# Pseudomonas aeruginosa PA1271, Probable tonB-dependent receptor

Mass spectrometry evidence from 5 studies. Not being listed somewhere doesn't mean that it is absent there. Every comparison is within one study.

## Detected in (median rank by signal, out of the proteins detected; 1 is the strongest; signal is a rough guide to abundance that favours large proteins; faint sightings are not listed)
- cultured cells (Pseudomonas aeruginosa with Pseudomonas phage WCHPA-P1) | #1600 of 3400 (1 study)
- cultured cells | #1800 of 3300 (3 studies, 1200 to 2400)
- cultured cells (Pseudomonas aeruginosa with Pseudomonas phage phiKZ) | #1900 of 3300 (1 study)

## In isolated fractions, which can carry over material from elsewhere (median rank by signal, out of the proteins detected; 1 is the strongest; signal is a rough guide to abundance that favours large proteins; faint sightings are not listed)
- cultured cells, membranes | #83 of 430 (1 study)
- cultured cells, extracellular vesicles | #160 of 1200 (1 study)

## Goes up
- carbenicillin (4 h) vs untreated 4 h control [Pseudomonas aeruginosa clinical isolate LESB58 grown in cation-adjusted Mueller-Hinton broth]: 1.6× (n=4)